PAHX (Phytanoyl-CoA dioxygenase), Arabidopsis thaliana

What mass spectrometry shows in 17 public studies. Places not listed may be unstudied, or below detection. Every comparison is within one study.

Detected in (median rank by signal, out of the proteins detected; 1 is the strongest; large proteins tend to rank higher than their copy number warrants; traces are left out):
• seed; no. 1900 of 7800 (1 study)
• cell suspension culture; no. 2200 of 4800 (1 study)
• root; no. 2600 of 6200 (4 studies, 2200 to 3300)
• rosette; no. 2400 of 4600 (2 studies, 2000 to 2800)
• seedling; no. 2900 of 6100 (5 studies, 960 to 4000)
• whole plant; no. 3500 of 7700 (2 studies, 2200 to 4900)
• leaf epidermis; no. 2600 of 3700 (1 study)

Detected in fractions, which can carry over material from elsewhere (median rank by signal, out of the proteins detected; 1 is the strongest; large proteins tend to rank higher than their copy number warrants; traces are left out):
• cell suspension culture, soluble fraction; no. 920 of 6000 (1 study)

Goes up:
• Arabidopsis thaliana plants; carbon starvation vs control with carbon, in atg8 nine-gene mutant: 1.9x (n=4)

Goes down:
• whole seedlings of Arabidopsis thaliana Col-0 grown 3 days in the dark; 72 h white light vs 0 h (etiolated): 16x (n=3)